== LBH domain-containing protein 1 (LBHD1) in Homo sapiens [Q9BQE6] ==

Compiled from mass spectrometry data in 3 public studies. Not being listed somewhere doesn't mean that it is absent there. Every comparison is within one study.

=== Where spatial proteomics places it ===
  cytosol [NCI-H2009 cells]

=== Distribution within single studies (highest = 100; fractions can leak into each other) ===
  T47D cells 100, MCF7 cells 70, CAL-51 cells 70, SUM149PT cells 59, down to BT-20 cells 46

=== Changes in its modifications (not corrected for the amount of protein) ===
  S277 phosphorylation (Q9BQE6): 10% serum (10 min) vs untreated — human ML-1 cells — 13x higher (n=4)
  S282 phosphorylation (Q9BQE6): 10% serum (10 min) vs untreated — human DLD-1 cells — 4.3x lower (n=4)